# Soluble proteome of DMSO-treated human Kasumi-1 acute myeloid leukaemia cells (1 to 297 of 4171)

Kasumi-1 is a human acute myeloid leukaemia cell line carrying the t(8;21) translocation. These cells were exposed to the DMSO vehicle for 6 hours as controls in a thermal proteome profiling (IMPRINTS-CETSA) experiment. This is the unheated 37 °C sample, which reflects the proteins that stay soluble after lysis and centrifugation.

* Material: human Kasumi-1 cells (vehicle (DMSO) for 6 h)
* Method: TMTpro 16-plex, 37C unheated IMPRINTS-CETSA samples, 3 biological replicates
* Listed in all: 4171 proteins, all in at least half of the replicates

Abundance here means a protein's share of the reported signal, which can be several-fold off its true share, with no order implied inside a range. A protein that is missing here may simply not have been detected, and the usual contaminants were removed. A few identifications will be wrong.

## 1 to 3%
* Heat shock protein HSP 90-beta (HSP90AB1) [P08238]

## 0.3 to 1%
* Actin, cytoplasmic 2 (ACTG1) [P63261]
* Calreticulin (CALR) [P27797]
* Cytoplasmic dynein 1 heavy chain 1 (DYNC1H1) [Q14204]
* Elongation factor 1-alpha 1 (EEF1A1) [P68104]
* Elongation factor 2 (EEF2) [P13639]
* Alpha-enolase (ENO1) [P06733]
* Fatty acid synthase (FASN) [P49327]
* Glyceraldehyde-3-phosphate dehydrogenase (GAPDH) [P04406]
* Heat shock protein HSP 90-alpha (HSP90AA1) [P07900]
* Endoplasmin (HSP90B1) [P14625]
* Heat shock 70 kDa protein 4 (HSPA4) [P34932]
* Endoplasmic reticulum chaperone BiP (HSPA5) [P11021]
* Heat shock cognate 71 kDa protein (HSPA8) [P11142]
* Stress-70 protein, mitochondrial (HSPA9) [P38646]
* 60 kDa heat shock protein, mitochondrial (HSPD1) [P10809]
* L-lactate dehydrogenase B chain (LDHB) [P07195]
* Myeloperoxidase (MPO) [P05164]
* Moesin (MSN) [P26038]
* Myosin-9 (MYH9) [P35579]
* Protein disulfide-isomerase (P4HB) [P07237]
* Phosphoglycerate kinase 1 (PGK1) [P00558]
* Peptidyl-prolyl cis-trans isomerase A (PPIA) [P62937]
* Spectrin alpha chain, non-erythrocytic 1 (SPTAN1) [Q13813]

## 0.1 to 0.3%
* Uncharacterized protein (A0A2R8Y422)
* Alanine--tRNA ligase, cytoplasmic (AARS1) [P49588]
* ATP-citrate synthase (ACLY) [P53396]
* Alpha-actinin-4 (ACTN4) [O43707]
* Adenosylhomocysteinase (AHCY) [P23526]
* Adenylate kinase 2, mitochondrial (AK2) [P54819]
* Fructose-bisphosphate aldolase A (ALDOA) [P04075]
* Acidic leucine-rich nuclear phosphoprotein 32 family member A (ANP32A) [P39687]
* DNA repair nuclease/redox regulator APEX1 (APEX1) [P27695]
* Rho GDP-dissociation inhibitor 2 (ARHGDIB) [P52566]
* ATP synthase F(1) complex subunit alpha, mitochondrial (ATP5F1A) [P25705]
* Multifunctional protein CAD (CAD) [P27708]
* Cullin-associated NEDD8-dissociated protein 1 (CAND1) [Q86VP6]
* Adenylyl cyclase-associated protein 1 (CAP1) [Q01518]
* F-actin-capping protein subunit beta (CAPZB) [P47756]
* Catalase (CAT) [P04040]
* T-complex protein 1 subunit beta (CCT2) [P78371]
* T-complex protein 1 subunit gamma (CCT3) [P49368]
* T-complex protein 1 subunit delta (CCT4) [P50991]
* T-complex protein 1 subunit epsilon (CCT5) [P48643]
* T-complex protein 1 subunit zeta (CCT6A) [P40227]
* T-complex protein 1 subunit eta (CCT7) [Q99832]
* T-complex protein 1 subunit theta (CCT8) [P50990]
* Cofilin-1 (CFL1) [P23528]
* Clathrin heavy chain 1 (CLTC) [Q00610]
* Coatomer subunit alpha (COPA) [P53621]
* Coronin-1A (CORO1A) [P31146]
* Cold shock domain-containing protein E1 (CSDE1) [O75534]
* Aspartate--tRNA ligase, cytoplasmic (DARS1) [P14868]
* DNA damage-binding protein 1 (DDB1) [Q16531]
* Probable ATP-dependent RNA helicase DDX5 (DDX5) [P17844]
* Protein diaphanous homolog 1 (DIAPH1) [O60610]
* Elongation factor 1-delta (EEF1D) [P29692]
* Elongation factor 1-gamma (EEF1G) [P26641]
* Eukaryotic translation initiation factor 3 subunit A (EIF3A) [Q14152]
* Eukaryotic translation initiation factor 3 subunit C-like protein (EIF3CL) [B5ME19]
* Eukaryotic initiation factor 4A-I (EIF4A1) [P60842]
* Eukaryotic translation initiation factor 4 gamma 1 (EIF4G1) [Q04637]
* Bifunctional glutamate/proline--tRNA ligase (EPRS1) [P07814]
* Fatty acid-binding protein 5 (FABP5) [Q01469]
* Peptidyl-prolyl cis-trans isomerase FKBP4 (FKBP4) [Q02790]
* Filamin-A (FLNA) [P21333]
* Filamin-B (FLNB) [O75369]
* Neutral alpha-glucosidase AB (GANAB) [Q14697]
* Trifunctional purine biosynthetic protein adenosine-3 (GART) [P22102]
* Stalled ribosome sensor GCN1 (GCN1) [Q92616]
* Rab GDP dissociation inhibitor beta (GDI2) [P50395]
* Glutamate dehydrogenase 1, mitochondrial (GLUD1) [P00367]
* Glucose-6-phosphate isomerase (GPI) [P06744]
* Gelsolin (GSN) [P06396]
* Glutathione S-transferase omega-1 (GSTO1) [P78417]
* Glutathione S-transferase P (GSTP1) [P09211]
* Trifunctional enzyme subunit alpha, mitochondrial (HADHA) [P40939]
* Hepatoma-derived growth factor (HDGF) [P51858]
* Heterogeneous nuclear ribonucleoproteins A2/B1 (HNRNPA2B1) [P22626]
* Heterogeneous nuclear ribonucleoprotein K (HNRNPK) [P61978]
* Heterogeneous nuclear ribonucleoprotein M (HNRNPM) [P52272]
* Heterogeneous nuclear ribonucleoprotein U (HNRNPU) [Q00839]
* Heat shock 70 kDa protein 1B (HSPA1B) [P0DMV9]
* Heat shock protein beta-1 (HSPB1) [P04792]
* HSPE1-MOB4 readthrough (HSPE1-MOB4) [S4R3N1]
* Heat shock protein 105 kDa (HSPH1) [Q92598]
* E3 ubiquitin-protein ligase HUWE1 (HUWE1) [Q7Z6Z7]
* Hypoxia up-regulated protein 1 (HYOU1) [Q9Y4L1]
* Isoleucine--tRNA ligase, cytoplasmic (IARS1) [P41252]
* Interleukin enhancer-binding factor 3 (ILF3) [Q12906]
* Inosine-5'-monophosphate dehydrogenase 2 (IMPDH2) [P12268]
* Ras GTPase-activating-like protein IQGAP1 (IQGAP1) [P46940]
* Far upstream element-binding protein 2 (KHSRP) [Q92945]
* Kinesin-1 heavy chain (KIF5B) [P33176]
* Importin subunit beta-1 (KPNB1) [Q14974]
* Kinectin (KTN1) [Q86UP2]
* Leucine--tRNA ligase, cytoplasmic (LARS1) [Q9P2J5]
* L-lactate dehydrogenase A chain (LDHA) [P00338]
* Lamin-B1 (LMNB1) [P20700]
* Leucine-rich PPR motif-containing protein, mitochondrial (LRPPRC) [P42704]
* Leukotriene A-4 hydrolase (LTA4H) [P09960]
* Microtubule-actin cross-linking factor 1, isoforms 1/2/3/4/5 (MACF1) [Q9UPN3]
* Microtubule-associated protein 4 (MAP4) [P27816]
* Matrin-3 (MATR3) [P43243]
* DNA replication licensing factor MCM2 (MCM2) [P49736]
* DNA replication licensing factor MCM3 (MCM3) [P25205]
* DNA replication licensing factor MCM4 (MCM4) [P33991]
* DNA replication licensing factor MCM5 (MCM5) [P33992]
* DNA replication licensing factor MCM6 (MCM6) [Q14566]
* Malate dehydrogenase, cytoplasmic (MDH1) [P40925]
* Malate dehydrogenase, mitochondrial (MDH2) [P40926]
* Proliferation marker protein Ki-67 (MKI67) [P46013]
* C-1-tetrahydrofolate synthase, cytoplasmic (MTHFD1) [P11586]
* Unconventional myosin-XVIIIa (MYO18A) [Q92614]
* Nuclear autoantigenic sperm protein (NASP) [P49321]
* Nucleolin (NCL) [P19338]
* Nucleoside diphosphate kinase B (NME2) [P22392]
* Puromycin-sensitive aminopeptidase (NPEPPS) [P55786]
* Nucleophosmin (NPM1) [P06748]
* Nuclear migration protein nudC (NUDC) [Q9Y266]
* Nuclear mitotic apparatus protein 1 (NUMA1) [Q14980]
* Obg-like ATPase 1 (OLA1) [Q9NTK5]
* Proliferation-associated protein 2G4 (PA2G4) [Q9UQ80]
* Polyadenylate-binding protein 1 (PABPC1) [P11940]
* Bifunctional phosphoribosylaminoimidazole carboxylase/phosphoribosylaminoimidazole succinocarboxamide synthetase (PAICS) [P22234]
* Parkinson disease protein 7 (PARK7) [Q99497]
* Poly(rC)-binding protein 1 (PCBP1) [Q15365]
* Proliferating cell nuclear antigen (PCNA) [P12004]
* Programmed cell death 6-interacting protein (PDCD6IP) [Q8WUM4]
* Protein disulfide-isomerase A3 (PDIA3) [P30101]
* Protein disulfide-isomerase A4 (PDIA4) [P13667]
* Protein disulfide-isomerase A6 (PDIA6) [Q15084]
* Phosphatidylethanolamine-binding protein 1 (PEBP1) [P30086]
* Profilin-1 (PFN1) [P07737]
* Phosphoglycerate mutase 1 (PGAM1) [P18669]
* 6-phosphogluconate dehydrogenase, decarboxylating (PGD) [P52209]
* Phosphoglucomutase-1 (PGM1) [P36871]
* Phosphopentomutase (PGM2) [Q96G03]
* Pyruvate kinase PKM (PKM) [P14618]
* Plectin (PLEC) [Q15149]
* Inorganic pyrophosphatase (PPA1) [Q15181]
* Peptidyl-prolyl cis-trans isomerase B (PPIB) [P23284]
* Protein phosphatase 1G (PPM1G) [O15355]
* Peroxiredoxin-1 (PRDX1) [Q06830]
* Thioredoxin-dependent peroxide reductase, mitochondrial (PRDX3) [P30048]
* Peroxiredoxin-6 (PRDX6) [P30041]
* Glucosidase 2 subunit beta (PRKCSH) [P14314]
* DNA-dependent protein kinase catalytic subunit (PRKDC) [P78527]
* Prothymosin alpha (PTMA) [P06454]
* Glycogen phosphorylase, liver form (PYGL) [P06737]
* Small ribosomal subunit protein RACK1 (RACK1) [P63244]
* GTP-binding nuclear protein Ran (RAN) [P62826]
* E3 SUMO-protein ligase RanBP2 (RANBP2) [P49792]
* E3 ubiquitin-protein ligase RNF213 (RNF213) [Q63HN8]
* Ribonuclease inhibitor (RNH1) [P13489]
* Small ribosomal subunit protein uS3 (RPS3) [P23396]
* RuvB-like 2 (RUVBL2) [Q9Y230]
* Leukocyte elastase inhibitor (SERPINB1) [P30740]
* Protein SET (SET) [Q01105]
* Splicing factor 3B subunit 3 (SF3B3) [Q15393]
* SWI/SNF complex subunit SMARCC1 (SMARCC1) [Q92922]
* Structural maintenance of chromosomes protein 1A (SMC1A) [Q14683]
* Structural maintenance of chromosomes protein 2 (SMC2) [O95347]
* Structural maintenance of chromosomes protein 3 (SMC3) [Q9UQE7]
* Structural maintenance of chromosomes protein 4 (SMC4) [Q9NTJ3]
* Staphylococcal nuclease domain-containing protein 1 (SND1) [Q7KZF4]
* Superoxide dismutase [Cu-Zn] (SOD1) [P00441]
* Spectrin beta chain, non-erythrocytic 1 (SPTBN1) [Q01082]
* Lupus La protein (SSB) [P05455]
* Hsc70-interacting protein (ST13) [P50502]
* Stress-induced-phosphoprotein 1 (STIP1) [P31948]
* Stathmin (STMN1) [P16949]
* Transgelin-2 (TAGLN2) [P37802]
* Transaldolase (TALDO1) [P37837]
* Threonine--tRNA ligase 1, cytoplasmic (TARS1) [P26639]
* T-complex protein 1 subunit alpha (TCP1) [P17987]
* Transketolase (TKT) [P29401]
* Talin-1 (TLN1) [Q9Y490]
* Triosephosphate isomerase (TPI1) [P60174]
* Tropomyosin alpha-4 chain (TPM4) [P67936]
* Nucleoprotein TPR (TPR) [P12270]
* Transcription intermediary factor 1-beta (TRIM28) [Q13263]
* Tubulin alpha-1A chain (TUBA1A) [Q71U36]
* Tubulin beta-4A chain (TUBB4A) [P04350]
* Ubiquitin-like modifier-activating enzyme 1 (UBA1) [P22314]
* E3 ubiquitin-protein ligase UBR4 (UBR4) [Q5T4S7]
* UDP-glucose:glycoprotein glucosyltransferase 1 (UGGT1) [Q9NYU2]
* Ubiquitin carboxyl-terminal hydrolase 14 (USP14) [P54578]
* Valine--tRNA ligase (VARS1) [P26640]
* Vinculin (VCL) [P18206]
* Transitional endoplasmic reticulum ATPase (VCP) [P55072]
* Tyrosine--tRNA ligase, cytoplasmic (YARS1) [P54577]
* 14-3-3 protein epsilon (YWHAE) [P62258]
* 14-3-3 protein gamma (YWHAG) [P61981]
* 14-3-3 protein theta (YWHAQ) [P27348]
* 14-3-3 protein zeta/delta (YWHAZ) [P63104]

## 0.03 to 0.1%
* ATP-binding cassette sub-family E member 1 (ABCE1) [P61221]
* ATP-binding cassette sub-family F member 1 (ABCF1) [Q8NE71]
* Acetyl-CoA acetyltransferase, mitochondrial (ACAT1) [P24752]
* Aconitate hydratase, mitochondrial (ACO2) [Q99798]
* Actin-related protein 3 (ACTR3) [P61158]
* Activator of 90 kDa heat shock protein ATPase homolog 1 (AHSA1) [O95433]
* Delta-1-pyrroline-5-carboxylate synthase (ALDH18A1) [P54886]
* AP-2 complex subunit beta (AP2B1) [P63010]
* Rho GDP-dissociation inhibitor 1 (ARHGDIA) [P52565]
* Bifunctional purine biosynthesis protein ATIC (ATIC) [P31939]
* ATP synthase F(1) complex subunit beta, mitochondrial (ATP5F1B) [P06576]
* Calcyclin-binding protein (CACYBP) [Q9HB71]
* Cell cycle and apoptosis regulator protein 2 (CCAR2) [Q8N163]
* Chromodomain-helicase-DNA-binding protein 4 (CHD4) [Q14839]
* Creatine kinase B-type (CKB) [P12277]
* Chloride intracellular channel protein 1 (CLIC1) [O00299]
* Citrate synthase, mitochondrial (CS) [O75390]
* Exportin-2 (CSE1L) [P55060]
* CYFIP-related Rac1 interactor B (CYRIB) [Q9NUQ9]
* Nucleolar RNA helicase 2 (DDX21) [Q9NR30]
* Spliceosome RNA helicase DDX39B (DDX39B) [Q13838]
* Probable ATP-dependent RNA helicase DDX46 (DDX46) [Q7L014]
* ATP-dependent RNA helicase A (DHX9) [Q08211]
* DnaJ homolog subfamily A member 2 (DNAJA2) [O60884]
* Dipeptidyl peptidase 3 (DPP3) [Q9NY33]
* Early endosome antigen 1 (EEA1) [Q15075]
* Elongation factor 1-beta (EEF1B2) [P24534]
* Eukaryotic translation initiation factor 2 subunit 1 (EIF2S1) [P05198]
* Eukaryotic translation initiation factor 2 subunit 2 (EIF2S2) [P20042]
* Eukaryotic translation initiation factor 3 subunit B (EIF3B) [P55884]
* Eukaryotic translation initiation factor 3 subunit L (EIF3L) [Q9Y262]
* Eukaryotic translation initiation factor 4B (EIF4B) [P23588]
* Eukaryotic translation initiation factor 5B (EIF5B) [O60841]
* Band 4.1-like protein 2 (EPB41L2) [O43491]
* Endoplasmic reticulum resident protein 29 (ERP29) [P30040]
* Fermitin family homolog 3 (FERMT3) [Q86UX7]
* Fumarate hydratase, mitochondrial (FH) [P07954]
* Fascin (FSCN1) [Q16658]
* Far upstream element-binding protein 1 (FUBP1) [Q96AE4]
* Glycine--tRNA ligase (GARS1) [P41250]
* Gamma-glutamylcyclotransferase (GGCT) [O75223]
* GMP synthase [glutamine-hydrolyzing] (GMPS) [P49915]
* Aspartate aminotransferase, mitochondrial (GOT2) [P00505]
* Glutathione synthetase (GSS) [P48637]
* High mobility group nucleosome-binding domain-containing protein 5 (HMGN5) [P82970]
* Heterogeneous nuclear ribonucleoproteins C1/C2 (HNRNPC) [P07910]
* Heterogeneous nuclear ribonucleoprotein D0 (HNRNPD) [Q14103]
* 10 kDa heat shock protein, mitochondrial (HSPE1) [P61604]
* 17S U2 SnRNP complex component HTATSF1 (HTATSF1) [O43719]
* Isocitrate dehydrogenase [NADP], mitochondrial (IDH2) [P48735]
* Importin-5 (IPO5) [O00410]
* Lysine--tRNA ligase (KARS1) [Q15046]
* Lysosomal alpha-mannosidase (MAN2B1) [O00754]
* DNA replication licensing factor MCM7 (MCM7) [P33993]
* Myosin regulatory light chain 12B (MYL12B) [O14950]
* N-alpha-acetyltransferase 15, NatA auxiliary subunit (NAA15) [Q9BXJ9]
* Nuclear pore complex protein Nup93 (NUP93) [Q8N1F7]
* Serine/threonine-protein kinase PAK 2 (PAK2) [Q13177]
* Poly [ADP-ribose] polymerase 1 (PARP1) [P09874]
* ATP-dependent 6-phosphofructokinase, platelet type (PFKP) [Q01813]
* D-3-phosphoglycerate dehydrogenase (PHGDH) [O43175]
* Purine nucleoside phosphorylase (PNP) [P00491]
* Serine/threonine-protein phosphatase 2A 65 kDa regulatory subunit A alpha isoform (PPP2R1A) [P30153]
* Protein arginine N-methyltransferase 1 (PRMT1) [Q99873]
* Protein PRRC2C (PRRC2C) [Q9Y520]
* Prosaposin (PSAP) [P07602]
* Proteasome subunit alpha type-7 (PSMA7) [O14818]
* 26S proteasome regulatory subunit 6A (PSMC3) [P17980]
* 26S proteasome non-ATPase regulatory subunit 13 (PSMD13) [Q9UNM6]
* 26S proteasome non-ATPase regulatory subunit 2 (PSMD2) [Q13200]
* 26S proteasome non-ATPase regulatory subunit 3 (PSMD3) [O43242]
* Proteasome activator complex subunit 1 (PSME1) [Q06323]
* Polypyrimidine tract-binding protein 1 (PTBP1) [P26599]
* Prostaglandin E synthase 3 (PTGES3) [Q15185]
* Poly(U)-binding-splicing factor PUF60 (PUF60) [Q9UHX1]
* DNA repair protein RAD50 (RAD50) [Q92878]
* Ran-specific GTPase-activating protein (RANBP1) [P43487]
* Protein RCC2 (RCC2) [Q9P258]
* Large ribosomal subunit protein uL30 (RPL7) [P18124]
* Large ribosomal subunit protein P2 (RPLP2) [P05387]
* Small ribosomal subunit protein eS1 (RPS3A) [P61247]
* SERPINE1 mRNA-binding protein 1 (SERBP1) [Q8NC51]
* Splicing factor 3A subunit 1 (SF3A1) [Q15459]
* Splicing factor 3B subunit 1 (SF3B1) [O75533]
* Splicing factor 3B subunit 2 (SF3B2) [Q13435]
* Splicing factor, proline- and glutamine-rich (SFPQ) [P23246]
* Serine hydroxymethyltransferase, mitochondrial (SHMT2) [P34897]
* STE20-like serine/threonine-protein kinase (SLK) [Q9H2G2]
* U5 small nuclear ribonucleoprotein 200 kDa helicase (SNRNP200) [O75643]
* Heterogeneous nuclear ribonucleoprotein Q (SYNCRIP) [O60506]
* Tubulin beta chain (TUBB) [P07437]
* Elongation factor Tu, mitochondrial (TUFM) [P49411]
* Thioredoxin (TXN) [P10599]
* Thioredoxin domain-containing protein 5 (TXNDC5) [Q8NBS9]
* SUMO-activating enzyme subunit 2 (UBA2) [Q9UBT2]
* WD repeat-containing protein 1 (WDR1) [O75083]
* Exportin-1 (XPO1) [O14980]
* X-ray repair cross-complementing protein 5 (XRCC5) [P13010]
* X-ray repair cross-complementing protein 6 (XRCC6) [P12956]
* Y-box-binding protein 1 (YBX1) [P67809]
* 14-3-3 protein eta (YWHAH) [Q04917]

Values are each protein's share of the total measured intensity, not absolute amounts. Myeloperoxidase ranks among the most abundant proteins, consistent with the myeloid granulocytic character of this line. The rest of the top is dominated by chaperones (HSP90, HSC70, HSP60, BiP), glycolytic enzymes and cytoskeletal proteins. Because this is a soluble fraction, chromatin-bound and membrane proteins may be underrepresented.